Homo sapiens ACTRT2 (Actin-related protein T2) [Q8TDY3]

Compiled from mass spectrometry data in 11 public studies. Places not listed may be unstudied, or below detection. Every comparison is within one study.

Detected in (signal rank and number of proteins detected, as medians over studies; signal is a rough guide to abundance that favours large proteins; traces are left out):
• sperm; rank 200 of 2600 (9 studies, middle half 100 to 320)
• semen; rank 650 of 1800 (1 study)
• testis; rank 1500 of 5700 (1 study)

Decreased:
• human NCI-H1944 lung adenocarcinoma cells | IFN-γ (24 h) vs no IFN-γ, both with PTP4A1 siRNA | 1.9× (n=3)